Bacteroides thetaiotaomicron Lipopolysaccharide biosynthesis protein, putative glycosyltransferase (BT_0610)

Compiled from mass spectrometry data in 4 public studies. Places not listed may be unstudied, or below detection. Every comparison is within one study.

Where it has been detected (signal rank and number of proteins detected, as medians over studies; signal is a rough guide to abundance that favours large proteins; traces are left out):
cultured cells (Bacteroides thetaiotaomicron with Agathobacter rectalis) | no. 1200 of 2000 (1 study)
cultured cells | no. 1200 of 1900 (2 studies, 1200 to 1300)

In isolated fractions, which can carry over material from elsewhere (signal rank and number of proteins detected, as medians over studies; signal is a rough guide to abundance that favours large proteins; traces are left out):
cultured cells, membranes | no. 720 of 3200 (1 study)

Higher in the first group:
whole cells of Bacteroides thetaiotaomicron VPI-5482 | rokA (glucokinase) deletion vs wild type | 1.6× (n=5)
whole cells of Bacteroides thetaiotaomicron VPI-5482 | rokA deletion in ppGpp0 background vs ppGpp0 alone | 1.7× (n=6)

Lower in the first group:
total membrane fraction of Bacteroides thetaiotaomicron VPI-5482 cultured anaerobically in rich medium | bamH deletion vs wild type | 4× (n=3)